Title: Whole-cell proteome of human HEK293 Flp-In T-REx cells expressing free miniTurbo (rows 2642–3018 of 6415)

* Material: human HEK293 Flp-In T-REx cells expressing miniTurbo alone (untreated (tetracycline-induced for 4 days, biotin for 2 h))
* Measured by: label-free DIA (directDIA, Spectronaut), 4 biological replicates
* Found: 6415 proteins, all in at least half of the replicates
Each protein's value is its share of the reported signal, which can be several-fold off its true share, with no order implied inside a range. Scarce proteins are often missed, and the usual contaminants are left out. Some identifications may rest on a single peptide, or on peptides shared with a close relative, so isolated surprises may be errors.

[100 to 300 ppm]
* ABHD16A – Phosphatidylserine lipase ABHD16A
* ACBD7 – Acyl-CoA-binding domain-containing protein 7
* ACIN1 – Apoptotic chromatin condensation inducer in the nucleus
* AFDN – Afadin
* AP2A2 – AP-2 complex subunit alpha-2
* ARFGAP3 – ADP-ribosylation factor GTPase-activating protein 3
* ARHGAP1 – Rho GTPase-activating protein 1
* ARRB2 – Beta-arrestin-2
* ASCC1 – Activating signal cointegrator 1 complex subunit 1
* ATF7IP – Activating transcription factor 7-interacting protein 1
* ATXN2 – Ataxin-2
* ATXN3 – Ataxin-3
* AURKB – Aurora kinase B
* BCAT1 – Branched-chain-amino-acid aminotransferase, cytosolic
* BCS1L – Mitochondrial chaperone BCS1
* BRD2 – Bromodomain-containing protein 2
* CEP43 – Centrosomal protein 43
* CHMP1A – Charged multivesicular body protein 1a
* CIAO1 – Probable cytosolic iron-sulfur protein assembly protein CIAO1
* COG5 – Conserved oligomeric Golgi complex subunit 5
* COX20 – Cytochrome c oxidase assembly protein COX20, mitochondrial
* CPD – Carboxypeptidase D
* CPSF1 – Cleavage and polyadenylation specificity factor subunit 1
* CRABP2 – Cellular retinoic acid-binding protein 2
* CRNKL1 – Crooked neck-like protein 1
* CTNND1 – Catenin delta-1
* CUL1 – Cullin-1
* CYBA – Cytochrome b-245 light chain
* DCAKD – Dephospho-CoA kinase domain-containing protein
* DCUN1D5 – DCN1-like protein 5
* DDAH2 – Putative hydrolase DDAH2
* DDX24 – ATP-dependent RNA helicase DDX24
* DOLPP1 – Dolichyldiphosphatase 1
* DTD1 – D-aminoacyl-tRNA deacylase 1
* EIF2AK2 – Interferon-induced, double-stranded RNA-activated protein kinase
* FBXO17 – F-box only protein 17
* FXR1 – RNA-binding protein FXR1
* GABPA – GA-binding protein alpha chain
* GGA2 – ADP-ribosylation factor-binding protein GGA2
* GID8 – Glucose-induced degradation protein 8 homolog
* GLMN – Glomulin
* GOLM1 – Golgi membrane protein 1
* GRPEL2 – GrpE protein homolog 2, mitochondrial
* GTF3C4 – General transcription factor 3C polypeptide 4
* HARS2 – Histidine--tRNA ligase, mitochondrial
* HGS – Hepatocyte growth factor-regulated tyrosine kinase substrate
* HK2 – Hexokinase-2
* HLA-A – HLA class I histocompatibility antigen, A alpha chain
* HNRNPA0 – Heterogeneous nuclear ribonucleoprotein A0
* IQGAP2 – Ras GTPase-activating-like protein IQGAP2
* IRAK1 – Interleukin-1 receptor-associated kinase 1
* IRF2BP1 – Interferon regulatory factor 2-binding protein 1
* ISY1 – Pre-mRNA-splicing factor ISY1 homolog
* LSM7 – U6 snRNA-associated Sm-like protein LSm7
* MAP1S – Microtubule-associated protein 1S
* MCCC2 – Methylcrotonoyl-CoA carboxylase beta chain, mitochondrial
* MED4 – Mediator of RNA polymerase II transcription subunit 4
* MEN1 – Menin
* METAP2 – Methionine aminopeptidase 2
* MGMT – Methylated-DNA--protein-cysteine methyltransferase
* MMAB – Corrinoid adenosyltransferase MMAB
* MTFP1 – Mitochondrial fission process protein 1
* MYO6 – Unconventional myosin-VI
* NAGK – N-acetyl-D-glucosamine kinase
* NCSTN – Nicastrin
* NIFK – MKI67 FHA domain-interacting nucleolar phosphoprotein
* NKRF – NF-kappa-B-repressing factor
* NLN – Neurolysin, mitochondrial
* NT5C2 – Cytosolic purine 5'-nucleotidase
* NUP88 – Nuclear pore complex protein Nup88
* OGA – Protein O-GlcNAcase
* PACC1 – Proton-activated chloride channel
* PANK4 – 4'-phosphopantetheine phosphatase
* PAPOLA – Poly(A) polymerase alpha
* PBX2 – Pre-B-cell leukemia transcription factor 2
* PI4K2A – Phosphatidylinositol 4-kinase type 2-alpha
* PIP4P1 – Type 1 phosphatidylinositol 4,5-bisphosphate 4-phosphatase
* PKN1 – Serine/threonine-protein kinase N1
* PLOD2 – Procollagen-lysine,2-oxoglutarate 5-dioxygenase 2
* POLD1 – DNA polymerase delta catalytic subunit
* POLR2F – DNA-directed RNA polymerases I, II, and III subunit RPABC2
* POR – NADPH--cytochrome P450 reductase
* PPA2 – Inorganic pyrophosphatase 2, mitochondrial
* PPIG – Peptidyl-prolyl cis-trans isomerase G
* PPP1R10 – Serine/threonine-protein phosphatase 1 regulatory subunit 10
* PPP2R5C – Serine/threonine-protein phosphatase 2A 56 kDa regulatory subunit gamma isoform
* PPP6R1 – Serine/threonine-protein phosphatase 6 regulatory subunit 1
* PRKAR2B – cAMP-dependent protein kinase type II-beta regulatory subunit
* PTRHD1 – Putative peptidyl-tRNA hydrolase PTRHD1
* PUS7 – Pseudouridylate synthase 7 homolog
* PYURF – Protein preY, mitochondrial
* RBM25 – RNA-binding protein 25
* RBM34 – RNA-binding protein 34
* SCLY – Selenocysteine lyase
* SDF4 – 45 kDa calcium-binding protein
* SEC24B – Protein transport protein Sec24B
* SEPTIN6 – Septin-6
* SKIC3 – Superkiller complex protein 3
* SMAP – Small acidic protein
* SMARCC1 – SWI/SNF complex subunit SMARCC1
* SNAPIN – SNARE-associated protein Snapin
* SOAT1 – Sterol O-acyltransferase 1
* SON – Protein SON
* SRRM1 – Serine/arginine repetitive matrix protein 1
* TACC3 – Transforming acidic coiled-coil-containing protein 3
* TBC1D4 – TBC1 domain family member 4
* TBC1D5 – TBC1 domain family member 5
* THOC2 – THO complex subunit 2
* THOC6 – THO complex subunit 6
* THUMPD3 – tRNA (guanine(6)-N(2))-methyltransferase THUMP3
* TLCD1 – TLC domain-containing protein 1
* TMEM165 – Putative divalent cation/proton antiporter TMEM165
* TMX2 – Thioredoxin-related transmembrane protein 2
* TPP1 – Tripeptidyl-peptidase 1
* TRAPPC2L – Trafficking protein particle complex subunit 2-like protein
* UBA5 – Ubiquitin-like modifier-activating enzyme 5
* UBIAD1 – UbiA prenyltransferase domain-containing protein 1
* UNC119B – Protein unc-119 homolog B
* USO1 – General vesicular transport factor p115
* WDR73 – Integrator complex assembly factor WDR73
* ZC3HAV1 – Zinc finger CCCH-type antiviral protein 1
* ZCRB1 – Zinc finger CCHC-type and RNA-binding motif-containing protein 1

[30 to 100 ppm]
* AACS – Acetoacetyl-CoA synthetase
* AARSD1 – Alanyl-tRNA editing protein Aarsd1
* ABCB10 – ATP-binding cassette sub-family B member 10, mitochondrial
* ABHD10 – Palmitoyl-protein thioesterase ABHD10, mitochondrial
* ACACA – Acetyl-CoA carboxylase 1
* ACOX1 – Peroxisomal acyl-coenzyme A oxidase 1
* ACSF3 – Malonate--CoA ligase ACSF3, mitochondrial
* ACSL1 – Long-chain-fatty-acid--CoA ligase 1
* ACSS1 – Acetyl-coenzyme A synthetase 2-like, mitochondrial
* ACTMAP – Actin maturation protease
* ADPRS – ADP-ribosylhydrolase ARH3
* AGPAT5 – 1-acyl-sn-glycerol-3-phosphate acyltransferase epsilon
* AGTRAP – Type-1 angiotensin II receptor-associated protein
* AIDA – Axin interactor, dorsalization-associated protein
* AIG1 – Androgen-induced gene 1 protein
* AKT2 – RAC-beta serine/threonine-protein kinase
* ALCAM – CD166 antigen
* ALDOC – Fructose-bisphosphate aldolase C
* ALG11 – GDP-Man:Man(3)GlcNAc(2)-PP-Dol alpha-1,2-mannosyltransferase
* ALG12 – Dol-P-Man:Man(7)GlcNAc(2)-PP-Dol alpha-1,6-mannosyltransferase
* ANAPC2 – Anaphase-promoting complex subunit 2
* AP3S2 – AP-3 complex subunit sigma-2
* ARFIP1 – Arfaptin-1
* ARHGEF7 – Rho guanine nucleotide exchange factor 7
* ARL2BP – ADP-ribosylation factor-like protein 2-binding protein
* ARMT1 – Damage-control phosphatase ARMT1
* ARPC5 – Actin-related protein 2/3 complex subunit 5
* ASRGL1 – Isoaspartyl peptidase/L-asparaginase
* ATP6V1F – V-type proton ATPase subunit F
* BANF1 – Barrier-to-autointegration factor
* BBX – HMG box transcription factor BBX
* BCLAF1 – Bcl-2-associated transcription factor 1
* BRAT1 – Integrator complex assembly factor BRAT1
* BRCC3 – Lys-63-specific deubiquitinase BRCC36
* C1orf52 – UPF0690 protein C1orf52
* C6orf120 – UPF0669 protein C6orf120
* CARS1 – Cysteine--tRNA ligase, cytoplasmic
* CASP6 – Caspase-6
* CBFB – Core-binding factor subunit beta
* CCDC12 – Coiled-coil domain-containing protein 12
* CCNB1 – G2/mitotic-specific cyclin-B1
* CDH2 – Cadherin-2
* CDK2 – Cyclin-dependent kinase 2
* CELF1 – CUGBP Elav-like family member 1
* CHEK2 – Serine/threonine-protein kinase Chk2
* CHID1 – Chitinase domain-containing protein 1
* CKAP2 – Cytoskeleton-associated protein 2
* CMTR1 – Cap-specific mRNA (nucleoside-2'-O-)-methyltransferase 1
* COQ3 – Ubiquinone biosynthesis O-methyltransferase, mitochondrial
* CPSF2 – Cleavage and polyadenylation specificity factor subunit 2
* CRYZL1 – Quinone oxidoreductase-like protein 1
* CUL4A – Cullin-4A
* CUTC – Copper homeostasis protein cutC homolog
* DBR1 – Lariat debranching enzyme
* DCK – Deoxycytidine kinase
* DDA1 – DET1- and DDB1-associated protein 1
* DDX27 – Probable ATP-dependent RNA helicase DDX27
* DDX52 – Probable ATP-dependent RNA helicase DDX52
* DDX56 – Probable ATP-dependent RNA helicase DDX56
* DERA – Deoxyribose-phosphate aldolase
* DHPS – Deoxyhypusine synthase
* DHRS7B – Dehydrogenase/reductase SDR family member 7B
* DHX36 – ATP-dependent DNA/RNA helicase DHX36
* DOHH – Deoxyhypusine hydroxylase
* DPY19L1 – Protein C-mannosyl-transferase DPY19L1
* DTNA – Dystrobrevin alpha
* DUS3L – tRNA-dihydrouridine(47) synthase [NAD(P)(+)]-like
* ELOA – Elongin-A
* EPB41 – Protein 4.1
* ERGIC3 – Endoplasmic reticulum-Golgi intermediate compartment protein 3
* ESYT2 – Extended synaptotagmin-2
* EXOC4 – Exocyst complex component 4
* FADD – FAS-associated death domain protein
* FADS2 – Acyl-CoA 6-desaturase
* FANCD2 – Fanconi anemia group D2 protein
* FLII – Protein flightless-1 homolog
* FN3KRP – Ketosamine-3-kinase
* FOXRED2 – FAD-dependent oxidoreductase domain-containing protein 2
* FRG1 – Protein FRG1
* FUCA1 – Tissue alpha-L-fucosidase
* GADD45GIP1 – Large ribosomal subunit protein mL64
* GATAD2A – Transcriptional repressor p66-alpha
* GCLM – Glutamate--cysteine ligase regulatory subunit
* GEMIN2 – Gem-associated protein 2
* GEMIN6 – Gem-associated protein 6
* GET4 – Golgi to ER traffic protein 4 homolog
* GGPS1 – Geranylgeranyl pyrophosphate synthase
* GINS4 – DNA replication complex GINS protein SLD5
* GNAI2 – Guanine nucleotide-binding protein G(i) subunit alpha-2
* GNB4 – Guanine nucleotide-binding protein subunit beta-4
* GNPDA1 – Glucosamine-6-phosphate deaminase 1
* GPATCH11 – G patch domain-containing protein 11
* GPN1 – GPN-loop GTPase 1
* GSKIP – GSK3B-interacting protein
* GSTA4 – Glutathione S-transferase A4
* GTF2B – Transcription initiation factor IIB
* HAX1 – HCLS1-associated protein X-1
* HLCS – Biotin--protein ligase
* HS1BP3 – HCLS1-binding protein 3
* HSDL2 – Hydroxysteroid dehydrogenase-like protein 2
* HTATSF1 – 17S U2 SnRNP complex component HTATSF1
* KATNA1 – Katanin p60 ATPase-containing subunit A1
* KIF22 – Kinesin-like protein KIF22
* KRR1 – KRR1 small subunit processome component homolog
* LACTB2 – Endoribonuclease LACTB2
* LAMB1 – Laminin subunit beta-1
* LARP4 – La-related protein 4
* LGMN – Legumain
* LIMD1 – LIM domain-containing protein 1
* LIMS1 – LIM and senescent cell antigen-like-containing domain protein 1
* LIN7A – Protein lin-7 homolog A
* LRRC41 – Leucine-rich repeat-containing protein 41
* LRWD1 – Leucine-rich repeat and WD repeat-containing protein 1
* LYN – Tyrosine-protein kinase Lyn
* LYSMD1 – LysM and putative peptidoglycan-binding domain-containing protein 1
* MAGED2 – Melanoma-associated antigen D2
* MALSU1 – Mitochondrial assembly of ribosomal large subunit protein 1
* MAP2K4 – Dual specificity mitogen-activated protein kinase kinase 4
* MAP7 – Ensconsin
* MAP9 – Microtubule-associated protein 9
* MCAT – Malonyl-CoA-acyl carrier protein transacylase, mitochondrial
* METTL5 – rRNA N(6)-adenosine-methyltransferase METTL5
* MINPP1 – Multiple inositol polyphosphate phosphatase 1
* MLLT11 – Protein AF1q
* MNAT1 – CDK-activating kinase assembly factor MAT1
* MPZL1 – Myelin protein zero-like protein 1
* MRPL1 – Large ribosomal subunit protein uL1m
* MRPL57 – Large ribosomal subunit protein mL63
* MRPS18A – Large ribosomal subunit protein mL66
* MRPS6 – Small ribosomal subunit protein bS6m
* MRPS9 – Small ribosomal subunit protein uS9m
* MZT1 – Mitotic-spindle organizing protein 1
* NADK2 – NAD kinase 2, mitochondrial
* NARS2 – Asparaginyl-tRNA synthetase
* NDUFA7 – NADH dehydrogenase [ubiquinone] 1 alpha subcomplex subunit 7
* NDUFAF7 – Protein arginine methyltransferase NDUFAF7, mitochondrial
* NEK7 – Serine/threonine-protein kinase Nek7
* NME4 – Nucleoside diphosphate kinase, mitochondrial
* NOL9 – Polynucleotide 5'-hydroxyl-kinase NOL9
* NOP14 – Nucleolar protein 14
* NOP16 – Nucleolar protein 16
* NRDC – Nardilysin
* NUDT16L1 – Tudor-interacting repair regulator protein
* NUP153 – Nuclear pore complex protein Nup153
* NUP42 – Nucleoporin NUP42
* OSTF1 – Osteoclast-stimulating factor 1
* OTUD6B – Deubiquitinase OTUD6B
* PAPSS2 – Bifunctional 3'-phosphoadenosine 5'-phosphosulfate synthase 2
* PARD6B – Partitioning defective 6 homolog beta
* PARN – Poly(A)-specific ribonuclease PARN
* PCLAF – PCNA-associated factor
* PCM1 – Pericentriolar material 1 protein
* PDE12 – 2',5'-phosphodiesterase 12
* PDLIM7 – PDZ and LIM domain protein 7
* PEG10 – Retrotransposon-derived protein PEG10
* PGGT1B – Geranylgeranyl transferase type-1 subunit beta
* PHKA2 – Phosphorylase b kinase regulatory subunit alpha, liver isoform
* PHKG2 – Phosphorylase b kinase gamma catalytic chain, liver/testis isoform
* PLEKHF1 – Pleckstrin homology domain-containing family F member 1
* PMF1 – Polyamine-modulated factor 1
* PNN – Pinin
* POLD2 – DNA polymerase delta subunit 2
* POLR1H – DNA-directed RNA polymerase I subunit RPA12
* PPIE – Peptidyl-prolyl cis-trans isomerase E
* PPP3CB – Serine/threonine-protein phosphatase 2B catalytic subunit beta isoform
* PRKACA – cAMP-dependent protein kinase catalytic subunit alpha
* PRKACB – cAMP-dependent protein kinase catalytic subunit beta
* PRKAR1A – cAMP-dependent protein kinase type I-alpha regulatory subunit
* PRKCA – Protein kinase C alpha type
* PRXL2A – Peroxiredoxin-like 2A
* PTGR2 – Prostaglandin reductase 2
* QTRT2 – Queuine tRNA-ribosyltransferase accessory subunit 2
* RAB22A – Ras-related protein Rab-22A
* RAB3GAP1 – Rab3 GTPase-activating protein catalytic subunit
* RAB3GAP2 – Rab3 GTPase-activating protein non-catalytic subunit
* RAD18 – E3 ubiquitin-protein ligase RAD18
* RAD21 – Double-strand-break repair protein rad21 homolog
* RAD50 – DNA repair protein RAD50
* RALY – RNA-binding protein Raly
* RBM12B – RNA-binding protein 12B
* RBM22 – Pre-mRNA-splicing factor RBM22
* RBM26 – RNA-binding protein 26
* RBM28 – RNA-binding protein 28
* RBMX2 – RNA-binding motif protein, X-linked 2
* RCE1 – CAAX prenyl protease 2
* RMI2 – RecQ-mediated genome instability protein 2
* RPE – Ribulose-phosphate 3-epimerase
* RPP30 – Ribonuclease P protein subunit p30
* RPS19BP1 – Active regulator of SIRT1
* RRS1 – Ribosome biogenesis regulatory protein homolog
* SART1 – U4/U6.U5 tri-snRNP-associated protein 1
* SCFD1 – Sec1 family domain-containing protein 1
* SCRIB – Protein scribble homolog
* SCYL1 – N-terminal kinase-like protein
* SENP3 – Sentrin-specific protease 3
* SFT2D3 – Vesicle transport protein SFT2C
* SHTN1 – Shootin-1
* SIN3A – Paired amphipathic helix protein Sin3a
* SIRT2 – NAD-dependent protein deacetylase sirtuin-2
* SLC25A17 – Peroxisomal membrane protein PMP34
* SLC27A4 – Long-chain fatty acid transport protein 4
* SLC30A9 – Proton-coupled zinc antiporter SLC30A9, mitochondrial
* SMARCD2 – SWI/SNF-related matrix-associated actin-dependent regulator of chromatin subfamily D member 2
* SMCHD1 – Structural maintenance of chromosomes flexible hinge domain-containing protein 1
* SMDT1 – Essential MCU regulator, mitochondrial
* SNTB2 – Beta-2-syntrophin
* SNX4 – Sorting nexin-4
* SNX9 – Sorting nexin-9
* SP1 – Transcription factor Sp1
* SPTLC1 – Serine palmitoyltransferase 1
* SRSF4 – Serine/arginine-rich splicing factor 4
* SRXN1 – Sulfiredoxin-1
* SS18 – Protein SSXT
* SSBP3 – Single-stranded DNA-binding protein 3
* STAT3 – Signal transducer and activator of transcription 3
* STK4 – Serine/threonine-protein kinase 4
* TBC1D10B – TBC1 domain family member 10B
* TBC1D13 – TBC1 domain family member 13
* TBL2 – Transducin beta-like protein 2
* TDP1 – Tyrosyl-DNA phosphodiesterase 1
* TEX10 – Testis-expressed protein 10
* THAP11 – THAP domain-containing protein 11
* THOC1 – THO complex subunit 1
* THOC5 – THO complex subunit 5
* TIMM21 – Mitochondrial import inner membrane translocase subunit Tim21
* TIPIN – TIMELESS-interacting protein
* TJP2 – Tight junction protein 2
* TMED2 – Transmembrane emp24 domain-containing protein 2
* TMED8 – Protein TMED8
* TMSB4X – Thymosin beta-4
* TOM1 – Target of Myb1 membrane trafficking protein
* TPBG – Trophoblast glycoprotein
* TRAF6 – TNF receptor-associated factor 6
* TRIM33 – E3 ubiquitin-protein ligase TRIM33
* TRMT1L – tRNA (guanine(27)-N(2))-dimethyltransferase
* TRMT44 – Probable tRNA (uracil-O(2)-)-methyltransferase
* TRMT61A – tRNA (adenine(58)-N(1))-methyltransferase catalytic subunit TRMT61A
* TSEN15 – tRNA-splicing endonuclease subunit Sen15
* TTC38 – Tetratricopeptide repeat protein 38
* TXNDC15 – Thioredoxin domain-containing protein 15
* UBE2Z – Ubiquitin-conjugating enzyme E2 Z
* UBR7 – Putative E3 ubiquitin-protein ligase UBR7
* UBXN4 – UBX domain-containing protein 4
* UFSP2 – Ufm1-specific protease 2
* UQCC6 – Ubiquinol-cytochrome c reductase complex assembly factor 6
* USP9X – Ubiquitin carboxyl-terminal hydrolase 9X
* UTP25 – U3 small nucleolar RNA-associated protein 25 homolog
* VIPAS39 – Spermatogenesis-defective protein 39 homolog
* VPS53 – Vacuolar protein sorting-associated protein 53 homolog
* WDR55 – WD repeat-containing protein 55
* WNK1 – Serine/threonine-protein kinase WNK1
* YTHDF1 – YTH domain-containing family protein 1
* ZFAND6 – AN1-type zinc finger protein 6
* ZNF598 – E3 ubiquitin-protein ligase ZNF598
* ZNHIT2 – Zinc finger HIT domain-containing protein 2